== CPN60 – Chaperonin CPN60, mitochondrial, Arabidopsis thaliana [P29197] ==

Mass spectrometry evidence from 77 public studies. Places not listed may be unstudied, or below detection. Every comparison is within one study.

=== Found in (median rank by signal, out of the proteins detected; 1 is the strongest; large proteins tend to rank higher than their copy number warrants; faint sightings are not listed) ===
cell suspension culture; #21 of 4800 (1 study)
cultured cells; #53 of 3500 (3 studies, 31 to 210)
leaf epidermis; #80 of 3700 (1 study)
leaf epidermis (Arabidopsis thaliana with Fusarium graminearum); #92 of 3600 (1 study)
root; #120 of 4800 (7 studies, 89 to 270)
embryo; #81 of 1900 (1 study)
seedling (Arabidopsis thaliana with Actinacidiphila bryophytorum); #140 of 2400 (1 study)
seedling; #180 of 3800 (20 studies, middle half 130 to 330)
seedling (Arabidopsis thaliana with Actinacidiphila cocklensis); #140 of 2400 (1 study)
whole plant; #270 of 4600 (5 studies, 68 to 1300)
leaf; #240 of 2500 (15 studies, middle half 200 to 510)
mature pollen; #290 of 3700 (1 study)
dry seed; #390 of 2800 (1 study)
shoot; #500 of 4100 (6 studies, 250 to 700)
rosette; #460 of 2500 (5 studies, 140 to 1000)
seed; #390 of 1400 (3 studies, 350 to 480)

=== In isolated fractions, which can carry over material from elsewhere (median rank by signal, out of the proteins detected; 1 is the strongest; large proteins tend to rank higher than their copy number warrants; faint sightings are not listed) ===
chloroplasts; #41 of 3700 (1 study)
leaf, ammonium sulfate fraction; #48 of 1300 (1 study)
cotyledon, soluble fraction; #61 of 1800 (1 study)
pollen, mitochondria; #53 of 880 (1 study)
cell suspension culture, soluble fraction; #160 of 6000 (1 study)
inflorescence, nuclei-enriched extract; #170 of 3200 (1 study)
leaf, membranes; #170 of 2600 (1 study)
hypocotyl, cytosol; #230 of 2900 (1 study)
leaf apoplast, apoplastic fluid (Arabidopsis thaliana with Albugo laibachii); #190 of 2000 (1 study)
leaf apoplast, apoplastic fluid (Arabidopsis thaliana with Albugo candida); #250 of 2000 (1 study)
leaf, cell wall; #310 of 2300 (1 study)
leaf apoplast, apoplastic fluid; #290 of 1800 (1 study)
root, plasma membrane; #630 of 4800 (1 study)
leaf, thylakoid membranes; #320 of 1100 (3 studies, 160 to 550)
shoot, thylakoids; #610 of 2600 (1 study)
seed, monosomes; #1000 of 6300 (1 study)
seed, polysomes; #1000 of 5300 (1 study)

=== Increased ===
G. diazotrophicus PAL5 volatiles (21 days) vs no volatiles, in roots of Arabidopsis thaliana seedlings: 1.7x (n=3)
26 h vs 6 h after imbibition, in seeds of Arabidopsis thaliana Col-0: 2.2x (n=3)
gun1-101 clpc1 double mutant (20 days) vs wild type (11 days), in seedlings of Arabidopsis thaliana Col-0: 1.5x (n=3)